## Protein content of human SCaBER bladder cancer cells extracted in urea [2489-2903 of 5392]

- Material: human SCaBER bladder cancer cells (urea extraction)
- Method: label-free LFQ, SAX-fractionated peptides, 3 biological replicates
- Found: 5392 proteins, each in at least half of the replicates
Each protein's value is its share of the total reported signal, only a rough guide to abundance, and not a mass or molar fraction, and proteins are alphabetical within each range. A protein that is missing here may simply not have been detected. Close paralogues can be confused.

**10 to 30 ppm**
Protein AATF (AATF); ATP-binding cassette sub-family C member 3 (ABCC3); Putative protein-lysine deacylase ABHD14B (ABHD14B); 3-ketoacyl-CoA thiolase, peroxisomal (ACAA1); Long-chain-fatty-acid--CoA ligase 5 (ACSL5); Actin-related protein 5 (ACTR5); Disintegrin and metalloproteinase domain-containing protein 9 (ADAM9); ADP-ribosylhydrolase ARH3 (ADPRS); ATPase family gene 2 protein homolog B (AFG2B); Guanidino acid hydrolase, mitochondrial (AGMAT); A-kinase anchor protein 11 (AKAP11).
A-kinase anchor protein 13 (AKAP13); A-kinase anchor protein 8-like (AKAP8L); Aflatoxin B1 aldehyde reductase member 2 (AKR7A2); Chitobiosyldiphosphodolichol beta-mannosyltransferase (ALG1); UDP-N-acetylglucosamine transferase subunit ALG13 (ALG13); Alpha-1,3/1,6-mannosyltransferase ALG2 (ALG2); Protein angel homolog 2 (ANGEL2); Ankyrin-1 (ANK1); Ankyrin repeat and MYND domain-containing protein 2 (ANKMY2); tRNA endonuclease ANKZF1 (ANKZF1); Brefeldin A-inhibited guanine nucleotide-exchange protein 2 (ARFGEF2).
Arfaptin-2 (ARFIP2); Rho guanine nucleotide exchange factor 10 (ARHGEF10); Rho guanine nucleotide exchange factor 18 (ARHGEF18); Armadillo repeat-containing protein 1 (ARMC1); Armadillo repeat-containing protein 6 (ARMC6); Actin-related protein 2/3 complex subunit 1A (ARPC1A); Autophagy-related protein 13 (ATG13); Atlastin-1 (ATL1); Phospholipid-transporting ATPase IF (ATP11B); ATP synthase mitochondrial F1 complex assembly factor 1 (ATPAF1); Serine/threonine-protein kinase ATR (ATR).
Late secretory pathway protein AVL9 homolog (AVL9); BAR/IMD domain-containing adapter protein 2 (BAIAP2); Branched-chain-amino-acid aminotransferase, mitochondrial (BCAT2); 2-oxoisovalerate dehydrogenase subunit alpha, mitochondrial (BCKDHA); Branched-chain alpha-ketoacid dehydrogenase kinase (BCKDK); Mitochondrial chaperone BCS1 (BCS1L); BH3-interacting domain death agonist (BID); Lys-63-specific deubiquitinase BRCC36 (BRCC3); eIF5-mimic protein 2 (BZW1); Caldesmon (CALD1); Calcium/calmodulin-dependent protein kinase type II subunit gamma (CAMK2G).
Calpain-7 (CAPN7); Caprin-2 (CAPRIN2); Caspase-7 (CASP7); Coiled-coil domain-containing protein 90B, mitochondrial (CCDC90B); G2/mitotic-specific cyclin-B1 (CCNB1); Cyclin-K (CCNK); Cyclin-T1 (CCNT1); Vacuolar fusion protein CCZ1 homolog (CCZ1/CCZ1B); Cell division cycle protein 20 homolog (CDC20); Hsp90 co-chaperone Cdc37 (CDC37); CDC42 small effector protein 2 (CDC42SE2).
Centrosomal protein of 170 kDa (CEP170); Centrosome-associated protein CEP250 (CEP250); Chromatin assembly factor 1 subunit A (CHAF1A); Chromatin assembly factor 1 subunit B (CHAF1B); Chromodomain-helicase-DNA-binding protein 1 (CHD1); Chromodomain-helicase-DNA-binding protein 8 (CHD8); Serine/threonine-protein kinase Chk2 (CHEK2); Choline kinase alpha (CHKA); Rab proteins geranylgeranyltransferase component A 2 (CHML); Chromatin accessibility complex protein 1 (CHRAC1); Citron Rho-interacting kinase (CIT).
Creatine kinase B-type (CKB); Claspin (CLSPN); CCR4-NOT transcription complex subunit 7 (CNOT7); Conserved oligomeric Golgi complex subunit 2 (COG2); Conserved oligomeric Golgi complex subunit 5 (COG5); Conserved oligomeric Golgi complex subunit 6 (COG6); COMM domain-containing protein 3 (COMMD3); Ubiquinone biosynthesis protein COQ9, mitochondrial (COQ9); Crk-like protein (CRKL); Very large A-kinase anchor protein (CRYBG3); Cleavage stimulation factor subunit 2 (CSTF2/CSTF2T).
Lysosomal protective protein (CTSA); Cathepsin Z (CTSZ); Cullin-3 (CUL3); Cullin-4B (CUL4B); Spliceosome-associated protein CWC15 homolog (CWC15); Cytochrome c1, heme protein, mitochondrial (CYC1); Cytoplasmic FMR1-interacting protein 2 (CYFIP2); Cytochrome P450 4F11 (CYP4F11/CYP4F3); ATP-dependent RNA helicase DDX51 (DDX51); ATP-dependent RNA helicase DDX55 (DDX55); DENN domain-containing protein 10 (DENND10/DENND10P1).
7-dehydrocholesterol reductase (DHCR7); Deoxyhypusine synthase (DHPS); 2-oxoadipate dehydrogenase complex component E1 (DHTKD1); ATP-dependent RNA helicase DHX8 (DHX8); DIS3-like exonuclease 2 (DIS3L2); Dynein axonemal assembly factor 10 (DNAAF10); DnaJ homolog subfamily C member 11 (DNAJC11); Dynamin-binding protein (DNMBP); Dedicator of cytokinesis protein 9 (DOCK9); Deoxyhypusine hydroxylase (DOHH); Zinc finger protein ubi-d4 (DPF2).
Dual specificity protein phosphatase 12 (DUSP12); Dynein light chain Tctex-type 1 (DYNLT1); Protein ecdysoneless homolog (ECD); Ethylmalonyl-CoA decarboxylase (ECHDC1); Protein ECT2 (ECT2); EH domain-binding protein 1 (EHBP1); eIF-2-alpha kinase GCN2 (EIF2AK4); Translation initiation factor eIF2B subunit epsilon (EIF2B5); Eukaryotic translation initiation factor 3 subunit J (EIF3J); ER membrane protein complex subunit 8 (EMC8); Echinoderm microtubule-associated protein-like 4 (EML4).
BRCA2-interacting transcriptional repressor EMSY (EMSY); Band 4.1-like protein 2 (EPB41L2); Erbin (ERBIN); ERI1 exoribonuclease 3 (ERI3); Endoplasmic reticulum metallopeptidase 1 (ERMP1); ESF1 homolog (ESF1); Exocyst complex component 3 (EXOC3); Exosome complex component RRP40 (EXOSC3); Junctional adhesion molecule A (F11R); Serine protease FAM111A (FAM111A); Constitutive coactivator of peroxisome proliferator-activated receptor gamma (FAM120B).
Protein FAM76B (FAM76B); Protein FAM83D (FAM83D); Fatty acyl-CoA reductase 1 (FAR1); FAST kinase domain-containing protein 3, mitochondrial (FASTKD3); FAST kinase domain-containing protein 5, mitochondrial (FASTKD5); F-box only protein 22 (FBXO22); F-box only protein 30 (FBXO30); Ferrochelatase, mitochondrial (FECH); Fermitin family homolog 1 (FERMT1); Mitochondrial fission 1 protein (FIS1); FAD synthase (FLAD1).
Protein FMC1 homolog (FMC1/LUC7L2); FAD-dependent oxidoreductase domain-containing protein 1 (FOXRED1); Lysosomal alpha-glucosidase (GAA); Cyclin-G-associated kinase (GAK); Glutamyl-tRNA(Gln) amidotransferase subunit B, mitochondrial (GATB); Guanylate-binding protein 4 (GBP4); 2-amino-3-ketobutyrate coenzyme A ligase, mitochondrial (GCAT); Gamma-glutamyl hydrolase (GGH); ARF GTPase-activating protein GIT2 (GIT2); Glyoxalase domain-containing protein 4 (GLOD4); Glutamine synthetase (GLUL).
Cytokine-like nuclear factor N-PAC (GLYR1); Golgi integral membrane protein 4 (GOLIM4); Vesicle transport protein GOT1B (GOLT1B); Grainyhead-like protein 2 homolog (GRHL2); General transcription factor IIF subunit 1 (GTF2F1); GTP-binding protein 1 (GTPBP1); Histone deacetylase 7 (HDAC7); Haloacid dehalogenase-like hydrolase domain-containing protein 2 (HDHD2); Hepatocyte growth factor-regulated tyrosine kinase substrate (HGS); HLA class II histocompatibility antigen, DRB1 beta chain (HLA-DRB1); HLA class I histocompatibility antigen, alpha chain E (HLA-E).
Histone PARylation factor 1 (HPF1); BLOC-2 complex member HPS3 (HPS3); Hyccin (HYCC1); Insulin-like growth factor 2 mRNA-binding protein 2 (IGF2BP2); Insulin-like growth factor-binding protein 7 (IGFBP7); Interleukin-18 (IL18); Phosphatidylinositol 3,4,5-trisphosphate 5-phosphatase 2 (INPPL1); Integrator complex subunit 9 (INTS9); Interferon regulatory factor 3 (IRF3); Isochorismatase domain-containing protein 1 (ISOC1); Jupiter microtubule associated homolog 1 (JPT1).
Transcription factor JunB (JUNB); Transcription factor JunD (JUND); KN motif and ankyrin repeat domain-containing protein 1 (KANK1); Sickle tail protein homolog (KIAA1217); Kinesin-like protein KIF1B (KIF1B); Kinesin-like protein KIF22 (KIF22); Kinesin-like protein KIF2C (KIF2C); Chromosome-associated kinesin KIF4A (KIF4A); Kelch-like protein 13 (KLHL13); Outer kinetochore KNL1 complex subunit KNL1 (KNL1); Keratin, type II cytoskeletal 1 (KRT1).
Ladinin-1 (LAD1); Ligand-dependent corepressor (LCOR); Galectin-8 (LGALS8); Ligand-dependent nuclear receptor-interacting factor 1 (LRIF1); Leucine-rich repeat-containing protein 42 (LRRC42); Cation-dependent mannose-6-phosphate receptor (M6PR); Melanoma-associated antigen D2 (MAGED2); Mannosyl-oligosaccharide 1,2-alpha-mannosidase IA (MAN1A1); Endoplasmic reticulum mannosyl-oligosaccharide 1,2-alpha-mannosidase (MAN1B1); Mitogen-activated protein kinase kinase kinase 20 (MAP3K20); MAP kinase-activated protein kinase 3 (MAPKAPK3).
Microtubule-associated protein RP/EB family member 2 (MAPRE2); E3 ubiquitin-protein ligase MARCHF5 (MARCHF5); Serine/threonine-protein kinase MARK2 (MARK2); Methyl-CpG-binding domain protein 3 (MBD3); Colorectal mutant cancer protein (MCC); Mediator of RNA polymerase II transcription subunit 14 (MED14); Mediator of RNA polymerase II transcription subunit 23 (MED23); Mediator of RNA polymerase II transcription subunit 25 (MED25); Mitofusin-1 (MFN1); Monoglyceride lipase (MGLL); Transport and Golgi organization protein 1 homolog (MIA3).
Macrophage migration inhibitory factor (MIF); Proliferation marker protein Ki-67 (MKI67); DNA mismatch repair protein Mlh1 (MLH1); Methylmalonyl-CoA mutase, mitochondrial (MMUT); MOB-like protein phocein (MOB4); Protein MON2 homolog (MON2); Large ribosomal subunit protein uL1m (MRPL1); Large ribosomal subunit protein bL19m (MRPL19); Large ribosomal subunit protein uL22m (MRPL22); Large ribosomal subunit protein uL23m (MRPL23); Large ribosomal subunit protein mL52 (MRPL52).
Large ribosomal subunit protein mL65 (MRPS30); Ribosome-recycling factor, mitochondrial (MRRF); RNA-binding protein Musashi homolog 2 (MSI2); Phosphatidylinositol-3,5-bisphosphate 3-phosphatase MTMR2 (MTMR2); Myotrophin (MTPN); Methionine synthase (MTR); Mevalonate kinase (MVK); Myeloid-derived growth factor (MYDGF); Unconventional myosin-XIX (MYO19); N-acetyl-D-glucosamine kinase (NAGK); Gamma-soluble NSF attachment protein (NAPG).
ATP-dependent (S)-NAD(P)H-hydrate dehydratase (NAXD); NBAS subunit of NRZ tethering complex (NBAS); SH2/SH3 adapter protein NCK1 (NCK1); Nuclear receptor coactivator 5 (NCOA5); Cytochrome c oxidase subunit NDUFA4 (NDUFA4); NADH dehydrogenase (ubiquinone) complex I, assembly factor 6 (NDUFAF6); NHS-like protein 3 (NHSL3); Nucleolar protein 10 (NOL10); Nucleolar protein 8 (NOL8); Neurogenic locus notch homolog protein 2 (NOTCH2); Nephrocystin-3 (NPHP3).
Non-structural maintenance of chromosomes element 4 homolog A (NSMCE4A); Acyl-coenzyme A diphosphatase NUDT19 (NUDT19); Nuclear valosin-containing protein-like (NVL); 2-oxoglutarate and iron-dependent oxygenase domain-containing protein 2 (OGFOD2); Oxysterol-binding protein-related protein 10 (OSBPL10); tRNA N6-adenosine threonylcarbamoyltransferase (OSGEP); Deubiquitinase OTUD6B (OTUD6B); Polyadenylate-binding protein-interacting protein 1 (PAIP1); Pantothenate kinase 2, mitochondrial (PANK2); 4'-phosphopantetheine phosphatase (PANK4); Protein PBDC1 (PBDC1).
Programmed cell death protein 10 (PDCD10); 3-phosphoinositide-dependent protein kinase 1 (PDPK1/PDPK2P); Pescadillo homolog (PES1); Peroxisomal membrane protein PEX13 (PEX13); 6-phosphofructo-2-kinase/fructose-2,6-bisphosphatase 2 (PFKFB2); Serine/threonine-protein phosphatase PGAM5, mitochondrial (PGAM5); Phosphorylase b kinase regulatory subunit alpha, liver isoform (PHKA2); Phosphorylase b kinase regulatory subunit beta (PHKB); Pleckstrin homology-like domain family B member 2 (PHLDB2); 14 kDa phosphohistidine phosphatase (PHPT1); Phosphatidylinositol 4-kinase type 2-alpha (PI4K2A).
Putative phospholipase B-like 2 (PLBD2); 1-phosphatidylinositol 4,5-bisphosphate phosphodiesterase beta-3 (PLCB3); Pleckstrin homology domain-containing family F member 1 (PLEKHF1); Pleiotropic regulator 1 (PLRG1); Xaa-Arg dipeptidase (PM20D2); Pinin (PNN); DNA polymerase alpha catalytic subunit (POLA1); DNA polymerase epsilon subunit 2 (POLE2); DNA-directed RNA polymerase III subunit RPC3 (POLR3C); Proteasome maturation protein (POMP); Amidophosphoribosyltransferase (PPAT).
Protein phosphatase 1A (PPM1A); Serine/threonine-protein phosphatase 1 regulatory subunit 10 (PPP1R10); Protein phosphatase 3 catalytic subunit alpha (PPP3CA); Serine/threonine-protein phosphatase 6 regulatory subunit 1 (PPP6R1); 5'-AMP-activated protein kinase subunit beta-1 (PRKAB1); Prominin-2 (PROM2); Ribose-phosphate pyrophosphokinase 2 (PRPS2); Proteasome assembly chaperone 2 (PSMG2); Protein-tyrosine kinase 6 (PTK6); Tyrosine-protein phosphatase non-receptor type 14 (PTPN14); Tyrosine-protein phosphatase non-receptor type 2 (PTPN2).
Receptor-type tyrosine-protein phosphatase kappa (PTPRK); Putative peptidyl-tRNA hydrolase PTRHD1 (PTRHD1); Ras-related protein Rab-27B (RAB27B); Ras-related protein Rab-32 (RAB32); Ras-related protein Rab-35 (RAB35); Ras-related protein Rab-5B (RAB5B); Ras-related protein Rab-8A (RAB8A); Rab-like protein 3 (RABL3); Rac GTPase-activating protein 1 (RACGAP1); Double-strand-break repair protein rad21 homolog (RAD21); mRNA export factor RAE1 (RAE1).
RAF proto-oncogene serine/threonine-protein kinase (RAF1); Ran-binding protein 9 (RANBP9); RB1-inducible coiled-coil protein 1 (RB1CC1); RNA-binding protein 12 (RBM12); RNA-binding protein 4 (RBM4); RanBP2-like and GRIP domain-containing protein 3 (RGPD3); Receptor-interacting serine/threonine-protein kinase 1 (RIPK1); Ribonuclease H2 subunit A (RNASEH2A); Ribonuclease H2 subunit C (RNASEH2C); E3 ubiquitin-protein ligase BRE1A (RNF20); E3 ubiquitin-protein ligase RNF31 (RNF31).
Protein XRP2 (RP2); Large ribosomal subunit protein eL22 (RPL22); Large ribosomal subunit protein uL24 (RPL26); Large ribosomal subunit protein uL29 (RPL35); Small ribosomal subunit protein uS9 (RPS16); Small ribosomal subunit protein eS19 (RPS19); Small ribosomal subunit protein uS10 (RPS20); Small ribosomal subunit protein eS27 (RPS27/RPS27L); Ribosomal protein S6 kinase beta-2 (RPS6KB2); RUN and FYVE domain-containing protein 1 (RUFY1); Sacsin (SACS).
Scaffold attachment factor B2 (SAFB2); Sorting and assembly machinery component 50 homolog (SAMM50); Histone deacetylase complex subunit SAP130 (SAP130); Protein SCAF11 (SCAF11); Stearoyl-CoA desaturase (SCD); Retinoid-inducible serine carboxypeptidase (SCPEP1); Serine dehydratase-like (SDSL); Protein transport protein Sec24A (SEC24A); Nucleoporin SEH1 (SEH1L); Semaphorin-7A (SEMA7A); SERPINE1 mRNA-binding protein 1 (SERBP1).
Serpin B4 (SERPINB4); Histone-lysine N-methyltransferase SETD7 (SETD7); Histone-lysine N-methyltransferase SETDB1 (SETDB1); SH3 domain-binding protein 1 (SH3BP1); SH3KBP1-binding protein 1 (SHKBP1); Leucine-rich repeat protein SHOC-2 (SHOC2); Shootin-1 (SHTN1); Signal-induced proliferation-associated protein 1 (SIPA1); Tricarboxylate transport protein, mitochondrial (SLC25A1); Peroxisomal membrane protein PMP34 (SLC25A17); High affinity cationic amino acid transporter 1 (SLC7A1).
Large neutral amino acids transporter small subunit 1 (SLC7A5); SWI/SNF-related matrix-associated actin-dependent regulator of chromatin subfamily A member 4 (SMARCA4); SWI/SNF-related matrix-associated actin-dependent regulator of chromatin subfamily E member 1 (SMARCE1); Serine/threonine-protein kinase SMG1 (SMG1); Sphingomyelin phosphodiesterase 4 (SMPD4); Synaptosomal-associated protein 23 (SNAP23); SNARE-associated protein Snapin (SNAPIN); Small nuclear ribonucleoprotein-associated proteins B and B' (SNRPB/SNRPN); Small nuclear ribonucleoprotein E (SNRPE); Mitochondrial inner membrane m-AAA protease component paraplegin (SPG7); Squalene monooxygenase (SQLE).
Steroid receptor RNA activator 1 (SRA1); Signal transducer and activator of transcription 2 (STAT2); Stromal interaction molecule 2 (STIM2); Striatin-interacting protein 2 (STRIP2); Striatin (STRN); Dolichyl-diphosphooligosaccharide--protein glycosyltransferase subunit STT3B (STT3B); Inactive C-alpha-formylglycine-generating enzyme 2 (SUMF2); Supervillin (SVIL); Synaptojanin-2-binding protein (SYNJ2BP); Tax1-binding protein 3 (TAX1BP3); TBC1 domain family member 10B (TBC1D10B).
TBC1 domain family member 5 (TBC1D5); Transcription elongation regulator 1 (TCERG1); Telomerase protein component 1 (TEP1); Tesmin (TESMIN); Testis-expressed protein 10 (TEX10); Dimethyladenosine transferase 1, mitochondrial (TFB1M); Protein TFG (TFG); THO complex subunit 1 (THOC1); Fructose-2,6-bisphosphatase TIGAR (TIGAR); Mitochondrial import inner membrane translocase subunit TIM50 (TIMM50); Transmembrane 9 superfamily member 3 (TM9SF3).
Transmembrane protein 131 (TMEM131); Transmembrane protein 132A (TMEM132A); Transmembrane protein 263 (TMEM263); Tropomodulin-3 (TMOD3); Thioredoxin-related transmembrane protein 2 (TMX2); Tumor necrosis factor alpha-induced protein 3 (TNFAIP3); Target of EGR1 protein 1 (TOE1); Mitochondrial import receptor subunit TOM22 homolog (TOMM22); Torsin-1B (TOR1B); Torsin-3A (TOR3A); Tumor protein 63 (TP63).
Tumor protein D54 (TPD52L2); EKC/KEOPS complex subunit TPRKB (TPRKB); Tumor necrosis factor receptor type 1-associated DEATH domain protein (TRADD); E3 ubiquitin-protein ligase TRIM47 (TRIM47); E3 ubiquitin-protein ligase TRIM56 (TRIM56); tRNA-splicing endonuclease subunit Sen34 (TSEN34); Tetratricopeptide repeat protein 27 (TTC27); Transcription termination factor 2 (TTF2); Twinfilin-1 (TWF1); Ubiquitin-associated protein 1 (UBAP1); Ubiquitin-protein ligase E3C (UBE3C).
Ubiquitin-like domain-containing CTD phosphatase 1 (UBLCP1); Ubiquilin-4 (UBQLN4); UBX domain-containing protein 4 (UBXN4); UBX domain-containing protein 7 (UBXN7); Uridine-cytidine kinase-like 1 (UCKL1); Regulator of nonsense transcripts 2 (UPF2); Nucleolar pre-ribosomal-associated protein 1 (URB1); Ubiquitin carboxyl-terminal hydrolase 1 (USP1); Ubiquitin carboxyl-terminal hydrolase 33 (USP33); U3 small nucleolar RNA-associated protein 15 homolog (UTP15); U3 small nucleolar RNA-associated protein 18 homolog (UTP18).
UDP-glucuronic acid decarboxylase 1 (UXS1); Protein UXT (UXT); Intermembrane lipid transfer protein VPS13C (VPS13C); Vacuolar protein sorting-associated protein 33A (VPS33A); Vacuolar protein sorting-associated protein VTA1 homolog (VTA1); Wings apart-like protein homolog (WAPL); tRNA (guanine-N(7)-)-methyltransferase non-catalytic subunit WDR4 (WDR4); WD repeat-containing protein 70 (WDR70); DNA repair protein XRCC4 (XRCC4); YEATS domain-containing protein 4 (YEATS4); Tyrosine-protein kinase Yes (YES1).
Threonylcarbamoyl-AMP synthase (YRDC); Zinc finger CCCH domain-containing protein 4 (ZC3H4); Zinc finger protein-like 1 (ZFPL1); Zinc finger RNA-binding protein (ZFR); Zinc finger protein 148 (ZNF148); Zinc finger protein 330 (ZNF330); Zinc finger HIT domain-containing protein 2 (ZNHIT2); E3 ubiquitin-protein ligase ZNRF2 (ZNRF2).